**TG 16:0_31:1**

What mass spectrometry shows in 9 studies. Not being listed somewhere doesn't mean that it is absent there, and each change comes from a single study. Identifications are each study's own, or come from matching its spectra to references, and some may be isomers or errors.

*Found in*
  blood plasma (Homo sapiens) — 3 studies
  blood serum (Homo sapiens) — 1 study
  umbilical cord blood plasma (Homo sapiens) — 1 study
  MCF-7 cells (Homo sapiens) — 1 study
  T-47D cells (Homo sapiens) — 1 study
  A549 cells (Homo sapiens) — 1 study
  bone marrow-derived macrophages (Mus musculus) — 1 study
  liver (Mus musculus) — 1 study

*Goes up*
  TLR2 ligand (48 h) vs no ligand, both preloaded with acetylated LDL [bone marrow-derived macrophages from male C57BL/6J mice]: 1.9× (n=4)
  TLR3 ligand (48 h) vs no ligand, both preloaded with acetylated LDL [bone marrow-derived macrophages from male C57BL/6J mice]: 3.2× (n=4)
  TLR4 ligand (48 h) vs no ligand, both preloaded with acetylated LDL [bone marrow-derived macrophages from male C57BL/6J mice]: 6× (n=4)
  TLR7 ligand (48 h) vs no ligand, both preloaded with acetylated LDL [bone marrow-derived macrophages from male C57BL/6J mice]: 6.2× (n=4)
  TLR9 ligand (48 h) vs no ligand, both preloaded with acetylated LDL [bone marrow-derived macrophages from male C57BL/6J mice]: 2.6× (n=4)
  TLR2 ligand (24 h) vs untreated [bone marrow-derived macrophages differentiated in culture from C57BL/6J mice]: 2.3× (n=4)
  TLR3 ligand (24 h) vs untreated [bone marrow-derived macrophages differentiated in culture from C57BL/6J mice]: 1.6× (n=4)
  TLR4 ligand (24 h) vs untreated [bone marrow-derived macrophages differentiated in culture from C57BL/6J mice]: 1.6× (n=4)
  TLR7 ligand (24 h) vs untreated [bone marrow-derived macrophages differentiated in culture from C57BL/6J mice]: 2.4× (n=4); this study has 6 more such comparisons
  TLR2 ligand (48 h) vs untreated, wild type [bone marrow-derived macrophages from C57BL/6J mice]: quantified only in WT TLR2 (n=4)
  TLR2 ligand (48 h) vs untreated, TRIF knockout [bone marrow-derived macrophages from C57BL/6J mice]: quantified only in TRIFKO TLR2 (n=4)
  TLR2 ligand (48 h) vs untreated [bone marrow-derived macrophages from C57BL/6J mice]: 16× (n=4)
  TLR3 ligand (48 h) vs untreated [bone marrow-derived macrophages from C57BL/6J mice]: 39× (n=4)
  TLR4 ligand (48 h) vs untreated [bone marrow-derived macrophages from C57BL/6J mice]: 53× (n=4)
  TLR7 ligand (48 h) vs untreated [bone marrow-derived macrophages from C57BL/6J mice]: 120× (n=4); this study has 2 more such comparisons
  interferon-beta vs untreated [bone marrow-derived macrophages from C57BL/6J mice, wild-type]: 3.1× (n=4)
  interferon-gamma vs untreated [bone marrow-derived macrophages from C57BL/6J mice, wild-type]: 5.4× (n=4)
  TLR3 ligand vs untreated [bone marrow-derived macrophages from C57BL/6J mice, wild-type]: 12× (n=4)
  TLR4 ligand vs untreated [bone marrow-derived macrophages from C57BL/6J mice, wild-type]: 35× (n=4); this study has 4 more such comparisons
  giredestrant (1 nM, 7 days) vs DMSO [human MCF-7 breast cancer cells]: 1.9× (n=4)
  giredestrant plus palbociclib (7 days) vs DMSO [human MCF-7 breast cancer cells]: 2.6× (n=4)

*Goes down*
  giredestrant plus palbociclib (7 days) vs DMSO [human T-47D breast cancer cells]: 1.7× (n=4)